Title: Triticum aestivum Heat shock 70 kDa protein mitochondrial (LOC100415839)

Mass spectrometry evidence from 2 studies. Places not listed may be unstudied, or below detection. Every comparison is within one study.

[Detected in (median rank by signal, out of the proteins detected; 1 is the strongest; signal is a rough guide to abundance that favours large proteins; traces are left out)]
leaf  no. 180 of 4100 (1 study)
wheat flour  no. 510 of 1900 (1 study)
sourdough bread (microbial community with Triticum aestivum)  no. 910 of 1800 (1 study)
sourdough (microbial community with Triticum aestivum)  no. 1200 of 2500 (1 study)